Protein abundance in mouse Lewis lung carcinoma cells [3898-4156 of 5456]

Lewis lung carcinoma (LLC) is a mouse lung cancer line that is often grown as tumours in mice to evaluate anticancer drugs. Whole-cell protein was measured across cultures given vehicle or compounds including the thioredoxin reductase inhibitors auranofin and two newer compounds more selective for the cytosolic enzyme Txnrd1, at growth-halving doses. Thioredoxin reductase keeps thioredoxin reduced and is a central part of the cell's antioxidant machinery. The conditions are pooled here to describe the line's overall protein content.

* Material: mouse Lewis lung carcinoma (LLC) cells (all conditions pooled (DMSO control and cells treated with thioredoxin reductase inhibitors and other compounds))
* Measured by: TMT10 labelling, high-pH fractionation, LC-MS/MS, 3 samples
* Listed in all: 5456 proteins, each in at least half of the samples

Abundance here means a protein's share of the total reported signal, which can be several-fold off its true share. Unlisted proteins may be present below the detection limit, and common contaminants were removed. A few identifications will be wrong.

3898. Rcc1l (RCC1-like G exchanging factor-like protein) [37 ppm]
3899. Avl9 (Late secretory pathway protein AVL9 homolog) [37 ppm]
3900. Desi1 (Desumoylating isopeptidase 1) [37 ppm]
3901. Hspa12b (Heat shock 70 kDa protein 12B) [36 ppm]
3902. Pdpr (Pyruvate dehydrogenase phosphatase regulatory subunit, mitochondrial) [36 ppm]
3903. Rxra/Rxrg (Retinoic acid receptor RXR-alpha) [36 ppm]
3904. Dnmt3a (DNA (cytosine-5)-methyltransferase 3A) [36 ppm]
3905. Yipf4 (Protein YIPF4) [36 ppm]
3906. Commd7 (COMM domain-containing protein 7) [36 ppm]
3907. Ears2 (Nondiscriminating glutamyl-tRNA synthetase EARS2, mitochondrial) [36 ppm, found in 2 of 3]
3908. Akt2 (RAC-beta serine/threonine-protein kinase) [36 ppm]
3909. Med4 (Mediator of RNA polymerase II transcription subunit 4) [36 ppm]
3910. Kctd5 (BTB/POZ domain-containing protein KCTD5) [36 ppm]
3911. Fstl1 (Follistatin-related protein 1) [36 ppm]
3912. Tcf20 (Transcription factor 20) [36 ppm, found in 2 of 3]
3913. Synj2 (Synaptojanin-2) [36 ppm]
3914. Rlig1 (RNA ligase 1) [36 ppm]
3915. Ppm1l (Protein phosphatase 1L) [36 ppm]
3916. Six4 (Homeobox protein SIX4) [36 ppm]
3917. Nrbp1 (Nuclear receptor-binding protein) [36 ppm]
3918. Chchd7 (Coiled-coil-helix-coiled-coil-helix domain-containing protein 7) [36 ppm]
3919. Tbc1d10a (TBC1 domain family member 10A) [36 ppm]
3920. Mrpl27 (Large ribosomal subunit protein bL27m) [36 ppm]
3921. Rpl22l1 (Ribosomal protein eL22-like 1) [36 ppm]
3922. Ube2h (Ubiquitin-conjugating enzyme E2 H) [36 ppm]
3923. Ttc5 (Tetratricopeptide repeat protein 5) [36 ppm]
3924. Grpel2 (GrpE protein homolog 2, mitochondrial) [36 ppm]
3925. Bltp3b (Bridge-like lipid transfer protein family member 3B) [36 ppm, found in 2 of 3]
3926. Bcl2l1 (Bcl-2-like protein 1) [36 ppm]
3927. Reep4 (Receptor expression-enhancing protein 4) [36 ppm]
3928. Ndufv3 (NADH:ubiquinone oxidoreductase core subunit V3) [36 ppm]
3929. Rap1a (Ras-related protein Rap-1A) [36 ppm]
3930. Psrc1 (Proline/serine-rich coiled-coil protein 1) [36 ppm]
3931. Ndufa3 (NADH dehydrogenase [ubiquinone] 1 alpha subcomplex subunit 3) [35 ppm]
3932. Gemin6 (Gem-associated protein 6) [35 ppm]
3933. Spcs1 (Signal peptidase complex subunit 1) [35 ppm]
3934. Arih2 (E3 ubiquitin-protein ligase ARIH2) [35 ppm]
3935. Hikeshi (Protein Hikeshi) [35 ppm]
3936. Tab1 (TGF-beta-activated kinase 1 and MAP3K7-binding protein 1) [35 ppm]
3937. Morc3 (MORC family CW-type zinc finger protein 3) [35 ppm]
3938. Arap1 (Arf-GAP with Rho-GAP domain, ANK repeat and PH domain-containing protein 1) [35 ppm]
3939. Csrp2 (Cysteine and glycine-rich protein 2) [35 ppm]
3940. Ttc4 (Tetratricopeptide repeat protein 4) [35 ppm]
3941. Otud7b (OTU domain-containing protein 7B) [35 ppm]
3942. Nusap1 (Nucleolar and spindle-associated protein 1) [35 ppm]
3943. Arid4a (AT-rich interactive domain-containing protein 4A) [35 ppm]
3944. Lamtor3 (Ragulator complex protein LAMTOR3) [35 ppm]
3945. Pex5 (Peroxisomal targeting signal 1 receptor) [35 ppm]
3946. Pde6d (Retinal rod rhodopsin-sensitive cGMP 3',5'-cyclic phosphodiesterase subunit delta) [35 ppm]
3947. Micos13 (MICOS complex subunit MIC13) [35 ppm]
3948. E2f4 (Transcription factor E2F4) [35 ppm]
3949. Fam177a1 (Protein FAM177A1) [35 ppm]
3950. Tox4 (TOX high mobility group box family member 4) [35 ppm]
3951. Acad11 (Acyl-CoA dehydrogenase family member 11) [35 ppm]
3952. Bub1b (Mitotic checkpoint serine/threonine-protein kinase BUB1 beta) [35 ppm]
3953. Man2b2 (Epididymis-specific alpha-mannosidase) [35 ppm]
3954. Ciao3 (Cytosolic iron-sulfur assembly component 3) [35 ppm]
3955. Mboat7 (Membrane-bound acylglycerophosphatidylinositol O-acyltransferase MBOAT7) [35 ppm]
3956. Cdca8 (Borealin) [35 ppm]
3957. Nsun4 (5-cytosine rRNA methyltransferase NSUN4) [35 ppm]
3958. Gspt2 (Eukaryotic peptide chain release factor GTP-binding subunit ERF3B) [35 ppm]
3959. Nat2 (Arylamine N-acetyltransferase 2) [35 ppm]
3960. Iqgap2 (Ras GTPase-activating-like protein IQGAP2) [35 ppm]
3961. Smap1 (Stromal membrane-associated protein 1) [35 ppm]
3962. Mrps12 (Small ribosomal subunit protein uS12m) [35 ppm]
3963. Arhgef12 (Rho guanine nucleotide exchange factor 12) [35 ppm]
3964. Wdr37 (WD repeat-containing protein 37) [35 ppm]
3965. Cbx4 (E3 SUMO-protein ligase CBX4) [35 ppm]
3966. Vezf1 (Vascular endothelial zinc finger 1) [35 ppm]
3967. Mrpl57 (Large ribosomal subunit protein mL63) [35 ppm]
3968. Ttc21b (Tetratricopeptide repeat protein 21B) [35 ppm]
3969. Surf2 (Surfeit locus protein 2) [34 ppm]
3970. Mrps21 (Small ribosomal subunit protein bS21m) [34 ppm]
3971. Irf2bp2 (Interferon regulatory factor 2-binding protein 2) [34 ppm]
3972. Trmu (Mitochondrial tRNA-specific 2-thiouridylase 1) [34 ppm]
3973. Phpt1 (14 kDa phosphohistidine phosphatase) [34 ppm]
3974. Cyth1 (Cytohesin-1) [34 ppm]
3975. Dap (Death-associated protein 1) [34 ppm]
3976. Strn4 (Striatin-4) [34 ppm]
3977. Ppp2r5c (Serine/threonine-protein phosphatase 2A 56 kDa regulatory subunit gamma isoform) [34 ppm]
3978. Sinhcaf (SIN3-HDAC complex-associated factor) [34 ppm]
3979. Otud6a (OTU domain-containing protein 6A) [34 ppm]
3980. Rab9a (Ras-related protein Rab-9A) [34 ppm]
3981. 2410002F23Rik (RIKEN cDNA 2410002F23 gene) [34 ppm]
3982. Dph1 (2-(3-amino-3-carboxypropyl)histidine synthase subunit 1) [34 ppm]
3983. Dhx16 (Pre-mRNA-splicing factor ATP-dependent RNA helicase DHX16) [34 ppm]
3984. Pum1 (Pumilio homolog 1) [34 ppm]
3985. Nol12 (Nucleolar protein 12) [34 ppm]
3986. Uqcc3 (Ubiquinol-cytochrome-c reductase complex assembly factor 3) [34 ppm]
3987. Mthfsl (5-formyltetrahydrofolate cyclo-ligase) [34 ppm]
3988. Lrrc41 (Leucine-rich repeat-containing protein 41) [34 ppm]
3989. Mpdz (Multiple PDZ domain protein) [34 ppm, found in 2 of 3]
3990. Scrn2 (Secernin-2) [34 ppm]
3991. Tspo (Translocator protein) [34 ppm]
3992. Zfc3h1 (Zinc finger, C3H1-type containing) [34 ppm]
3993. Dnase2 (Deoxyribonuclease-2-alpha) [34 ppm]
3994. Eipr1 (EARP and GARP complex-interacting protein 1) [34 ppm]
3995. Med6 (Mediator of RNA polymerase II transcription subunit 6) [34 ppm]
3996. Ptar1 (Protein prenyltransferase alpha subunit repeat containing 1) [34 ppm]
3997. Scamp4 (Secretory carrier-associated membrane protein 4) [33 ppm]
3998. Gm6793 (Heterogeneous nuclear ribonucleoprotein A3) [33 ppm]
3999. Marf1 (Meiosis regulator and mRNA stability factor 1) [33 ppm]
4000. Arrb2 (Beta-arrestin-2) [33 ppm]
4001. Arhgap23 (Rho GTPase-activating protein 23) [33 ppm]
4002. Snap47 (Synaptosomal-associated protein 47) [33 ppm]
4003. Spg21 (Maspardin) [33 ppm]
4004. Etv6 (Transcription factor ETV6) [33 ppm]
4005. Abhd11 (sn-1-specific diacylglycerol lipase ABHD11) [33 ppm]
4006. Ndufc2 (NADH dehydrogenase [ubiquinone] 1 subunit C2) [33 ppm]
4007. Tmod1 (Tropomodulin-1) [33 ppm]
4008. Pbx3 (Pre-B-cell leukemia transcription factor 3) [33 ppm]
4009. Jun (Transcription factor Jun) [33 ppm]
4010. Fam168a (Protein FAM168A) [33 ppm, found in 2 of 3]
4011. Abraxas1 (BRCA1-A complex subunit Abraxas 1) [33 ppm]
4012. Rras (Ras-related protein R-Ras) [33 ppm]
4013. Gm20441 (glutathione transferase) [33 ppm]
4014. Ankfn1 (Ankyrin-repeat and fibronectin type III domain containing 1) [33 ppm]
4015. Lipa (Lysosomal acid lipase/cholesteryl ester hydrolase) [33 ppm]
4016. Znf830 (Zinc finger protein 830) [33 ppm]
4017. Snrpd1 (Small nuclear ribonucleoprotein Sm D1) [33 ppm]
4018. Znrd2 (Protein ZNRD2) [33 ppm]
4019. Vps26c (Vacuolar protein sorting-associated protein 26C) [33 ppm]
4020. Chd3 (Chromodomain helicase DNA binding protein 3) [33 ppm]
4021. Shoc2 (Leucine-rich repeat protein SHOC-2) [33 ppm]
4022. Emc4 (ER membrane protein complex subunit 4) [33 ppm]
4023. Ndufb9 (NADH dehydrogenase [ubiquinone] 1 beta subcomplex subunit 9) [33 ppm]
4024. Nsd2 (Histone-lysine N-methyltransferase NSD2) [33 ppm]
4025. Rfk (Riboflavin kinase) [33 ppm]
4026. Gm55359 (Predicted gene, 55359) [33 ppm]
4027. Tbpl1 (TATA box-binding protein-like 1) [33 ppm]
4028. Clec16a (Protein CLEC16A) [33 ppm]
4029. Naa38 (N-alpha-acetyltransferase 38, NatC auxiliary subunit) [33 ppm]
4030. Txndc9 (Thioredoxin domain-containing protein 9) [33 ppm]
4031. Ect2 (Protein ECT2) [33 ppm]
4032. Yes1 (Tyrosine-protein kinase Yes) [33 ppm]
4033. Qrsl1 (Glutamyl-tRNA(Gln) amidotransferase subunit A, mitochondrial) [32 ppm]
4034. Pdxp (Chronophin) [32 ppm]
4035. Pea15 (Astrocytic phosphoprotein PEA-15) [32 ppm, found in 2 of 3]
4036. Lrrc58 (Leucine-rich repeat-containing protein 58) [32 ppm]
4037. Ift22 (Intraflagellar transport protein 22 homolog) [32 ppm]
4038. Ndufab1 (Acyl carrier protein, mitochondrial) [32 ppm]
4039. Cops7b (COP9 signalosome complex subunit 7b) [32 ppm]
4040. Pxk (PX domain-containing protein kinase-like protein) [32 ppm]
4041. Cenpu (Centromere protein U) [32 ppm, found in 2 of 3]
4042. Hdac7 (Histone deacetylase 7) [32 ppm]
4043. Bcl7c (B-cell CLL/lymphoma 7 protein family member C) [32 ppm]
4044. Gpr107 (Protein GPR107) [32 ppm]
4045. Pitpnm1 (Membrane-associated phosphatidylinositol transfer protein 1) [32 ppm]
4046. Chm (Rab proteins geranylgeranyltransferase component A 1) [32 ppm]
4047. Ivns1abp (Influenza virus NS1A-binding protein homolog) [32 ppm]
4048. Pnpla6 (Patatin-like phospholipase domain-containing protein 6) [32 ppm]
4049. Sgpp1 (Sphingosine-1-phosphate phosphatase 1) [32 ppm]
4050. Parl (Presenilin-associated rhomboid-like protein, mitochondrial) [32 ppm]
4051. Mob2 (MOB kinase activator 2) [32 ppm]
4052. Uaca (Uveal autoantigen with coiled-coil domains and ankyrin repeats) [32 ppm, found in 2 of 3]
4053. Jak1 (Tyrosine-protein kinase JAK1) [32 ppm]
4054. Magi1 (Membrane-associated guanylate kinase, WW and PDZ domain-containing protein 1) [32 ppm]
4055. Slit3 (Slit homolog 3 protein) [32 ppm]
4056. Casp9 (Caspase-9) [32 ppm]
4057. Dph2 (2-(3-amino-3-carboxypropyl)histidine synthase subunit 2) [32 ppm]
4058. Smg6 (Telomerase-binding protein EST1A) [32 ppm]
4059. Timm10 (Mitochondrial import inner membrane translocase subunit Tim10) [32 ppm]
4060. Rab4b (Ras-related protein Rab-4B) [32 ppm]
4061. Q8VE95 (UPF0598 protein C8orf82 homolog) [32 ppm]
4062. Mrps11 (Small ribosomal subunit protein uS11m) [32 ppm]
4063. Gmppa (Mannose-1-phosphate guanylyltransferase regulatory subunit alpha) [32 ppm]
4064. Anpep (Aminopeptidase N) [32 ppm]
4065. Mtnd5 (NADH-ubiquinone oxidoreductase chain 5) [32 ppm]
4066. Prkd3 (Serine/threonine-protein kinase D3) [32 ppm]
4067. Osbpl2 (Oxysterol-binding protein-related protein 2) [32 ppm]
4068. Kif1c (Kinesin-like protein KIF1C) [32 ppm]
4069. Ube2q1 (Ubiquitin-conjugating enzyme E2 Q1) [31 ppm]
4070. Pcdhgc3 (Protocadherin gamma-C3) [31 ppm]
4071. Parg (Poly(ADP-ribose) glycohydrolase) [31 ppm]
4072. Gm15127 (Predicted gene 15127) [31 ppm]
4073. Rnf126 (E3 ubiquitin-protein ligase RNF126) [31 ppm]
4074. Cyth3 (Cytohesin-3) [31 ppm]
4075. Brd3 (Bromodomain-containing protein 3) [31 ppm]
4076. Camsap1 (Calmodulin-regulated spectrin-associated protein 1) [31 ppm, found in 2 of 3]
4077. Gcsh (Glycine cleavage system H protein, mitochondrial) [31 ppm]
4078. Rybp (RING1 and YY1-binding protein) [31 ppm]
4079. Cul7 (Cullin-7) [31 ppm]
4080. Mafk (Transcription factor MafK) [31 ppm]
4081. Mrpl30 (Large ribosomal subunit protein uL30m) [31 ppm]
4082. Trim23 (E3 ubiquitin-protein ligase TRIM23) [31 ppm]
4083. Paip2 (Polyadenylate-binding protein-interacting protein 2) [31 ppm]
4084. Nkap (NF-kappa-B-activating protein) [31 ppm]
4085. Crtc3 (CREB-regulated transcription coactivator 3) [31 ppm]
4086. Dcp1a (mRNA-decapping enzyme 1A) [31 ppm]
4087. Pnpla8 (Calcium-independent phospholipase A2-gamma) [31 ppm]
4088. Ptpra (Receptor-type tyrosine-protein phosphatase alpha) [31 ppm]
4089. Smarcd1 (SWI/SNF-related matrix-associated actin-dependent regulator of chromatin subfamily D member 1) [31 ppm]
4090. Chuk (Inhibitor of nuclear factor kappa-B kinase subunit alpha) [31 ppm]
4091. Pex19 (Peroxisomal biogenesis factor 19) [31 ppm, found in 2 of 3]
4092. Ei24 (Etoposide-induced protein 2.4) [31 ppm]
4093. Sco2 (Protein SCO2 homolog, mitochondrial) [31 ppm]
4094. Fuca1 (Tissue alpha-L-fucosidase) [31 ppm]
4095. Med31 (Mediator of RNA polymerase II transcription subunit 31) [31 ppm]
4096. Gm2a (Ganglioside GM2 activator) [31 ppm]
4097. Atp13a3 (Polyamine-transporting ATPase 13A3) [31 ppm]
4098. Znf706 (Zinc finger protein 706) [31 ppm]
4099. Fntb (Protein farnesyltransferase subunit beta) [31 ppm]
4100. Spin1 (Spindlin-1) [31 ppm]
4101. Gga2 (ADP-ribosylation factor-binding protein GGA2) [31 ppm]
4102. Lpcat4 (Lysophospholipid acyltransferase LPCAT4) [31 ppm]
4103. C2cd5 (C2 domain-containing protein 5) [31 ppm]
4104. Crat (Carnitine O-acetyltransferase) [31 ppm]
4105. Pars2 (Probable proline--tRNA ligase, mitochondrial) [31 ppm]
4106. Cox7c (Cytochrome c oxidase subunit 7C, mitochondrial) [31 ppm]
4107. Tacc3 (Transforming acidic coiled-coil-containing protein 3) [31 ppm]
4108. Pus3 (tRNA pseudouridine(38/39) synthase) [30 ppm]
4109. Mapre2 (Microtubule-associated protein RP/EB family member 2) [30 ppm]
4110. Brcc3 (Lys-63-specific deubiquitinase BRCC36) [30 ppm]
4111. Tk1 (Thymidine kinase, cytosolic) [30 ppm]
4112. Trappc5 (Trafficking protein particle complex subunit 5) [30 ppm]
4113. Bckdha (2-oxoisovalerate dehydrogenase subunit alpha, mitochondrial) [30 ppm]
4114. Wdr35 (WD repeat-containing protein 35) [30 ppm]
4115. Supt3 (SPT3, SAGA and STAGA complex component) [30 ppm]
4116. Cebpb (CCAAT/enhancer-binding protein beta) [30 ppm]
4117. Dusp3 (Dual specificity protein phosphatase 3) [30 ppm]
4118. Scarb2 (Lysosome membrane protein 2) [30 ppm]
4119. Mpc1 (Mitochondrial pyruvate carrier 1) [30 ppm, found in 2 of 3]
4120. Trerf1 (Transcriptional-regulating factor 1) [30 ppm]
4121. Stxbp6 (Syntaxin-binding protein 6) [30 ppm, found in 2 of 3]
4122. Necap2 (Adaptin ear-binding coat-associated protein 2) [30 ppm]
4123. Sorbs3 (Vinexin) [30 ppm]
4124. Sap30l (Histone deacetylase complex subunit SAP30L) [30 ppm]
4125. Tmem126a (Transmembrane protein 126A) [30 ppm]
4126. Pros1 (Vitamin K-dependent protein S) [30 ppm]
4127. Ddx3y (ATP-dependent RNA helicase DDX3Y) [30 ppm]
4128. Gja1 (Gap junction alpha-1 protein) [30 ppm]
4129. Rhbdf2 (Inactive rhomboid protein 2) [30 ppm]
4130. Tp53bp2 (Apoptosis-stimulating of p53 protein 2) [30 ppm]
4131. Tsen34 (tRNA-splicing endonuclease subunit Sen34) [30 ppm]
4132. Rabif (Guanine nucleotide exchange factor MSS4) [30 ppm]
4133. Trappc2l (Trafficking protein particle complex subunit 2-like protein) [30 ppm]
4134. Rbx1 (E3 ubiquitin-protein ligase RBX1) [30 ppm]
4135. Ergic2 (Endoplasmic reticulum-Golgi intermediate compartment protein 2) [30 ppm]
4136. Fn3krp (Ketosamine-3-kinase) [30 ppm]
4137. Hmg20a (High mobility group protein 20A) [30 ppm]
4138. Samd4a (Protein Smaug homolog 1) [30 ppm]
4139. Pop4 (Ribonuclease P protein subunit p29) [30 ppm]
4140. Arfgef2 (Brefeldin A-inhibited guanine nucleotide-exchange protein 2) [30 ppm]
4141. Q91WD4 (UPF0415 protein C7orf25 homolog) [30 ppm, found in 2 of 3]
4142. Dnph1 (5-hydroxymethyl-dUMP N-hydrolase) [30 ppm]
4143. Daxx (Death domain-associated protein 6) [30 ppm]
4144. Tp53rkb (EKC/KEOPS complex subunit Tp53rkb) [30 ppm]
4145. Asdurf (Asnsd1 upstream reading frame) [30 ppm]
4146. Prpf39 (Pre-mRNA-processing factor 39) [30 ppm]
4147. Haus5 (HAUS augmin-like complex subunit 5) [29 ppm, found in 2 of 3]
4148. Gtf3c5 (General transcription factor 3C polypeptide 5) [29 ppm]
4149. Bcs1l (Mitochondrial chaperone BCS1) [29 ppm]
4150. Unc5b (Netrin receptor UNC5B) [29 ppm]
4151. Tsr2 (Pre-rRNA-processing protein TSR2 homolog) [29 ppm]
4152. Zbtb7a (Zinc finger and BTB domain-containing protein 7A) [29 ppm]
4153. Kif22 (Kinesin-like protein KIF22) [29 ppm]
4154. Vti1a (Vesicle transport through interaction with t-SNAREs homolog 1A) [29 ppm]
4155. Kifbp (KIF-binding protein) [29 ppm]
4156. Aplf (Aprataxin and PNK-like factor) [29 ppm]